**Small molecules identified in female mouse brain by untargeted LC-MS/MS**

Brains were taken from adult female mice that had received one intraperitoneal dose of ampicillin, vancomycin or saline one or six days earlier. Tissue homogenates were extracted in methanol and analysed by reversed-phase LC-MS/MS in positive mode, and compounds were named by library matching of fragment spectra. All treatment groups and time points are pooled here.

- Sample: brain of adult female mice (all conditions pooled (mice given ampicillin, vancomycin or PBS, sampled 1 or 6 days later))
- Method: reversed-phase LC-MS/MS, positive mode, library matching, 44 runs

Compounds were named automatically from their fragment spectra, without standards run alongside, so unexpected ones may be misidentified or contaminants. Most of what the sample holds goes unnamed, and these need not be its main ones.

Arginine: seen in 44 of 44 runs; Glutamic acid: seen in 44 of 44 runs; Pantothenic acid: seen in 43 of 44 runs; Phosphocholine: seen in 42 of 44 runs; N6-Succinyladenosine: seen in 38 of 44 runs; Glycerophosphocholine: seen in 36 of 44 runs; Spermine: seen in 32 of 44 runs; S-Adenosylhomocysteine: seen in 27 of 44 runs; Histidine: seen in 22 of 44 runs; gamma-Glutamylmethionine: seen in 13 of 44 runs; Taurine: seen in 10 of 44 runs; Spermidine: seen in 9 of 44 runs; 3'-Dephosphocoenzyme A: seen in 7 of 44 runs; Ergothioneine: seen in 7 of 44 runs; Glutamine: seen in 6 of 44 runs; Glu-Tyr: seen in 5 of 44 runs.
Adenosine: seen in 4 of 44 runs; Carnosine: seen in 4 of 44 runs; Riboflavin: seen in 3 of 44 runs.

Glutamic acid, the main excitatory neurotransmitter, was identified in every run, as was arginine, and phosphocholine in nearly all. Carnosine, S-adenosylhomocysteine and the polyamines are also present, consistent with brain tissue. The number of runs is larger than the number of mice, so some runs are repeated samples from the same animals.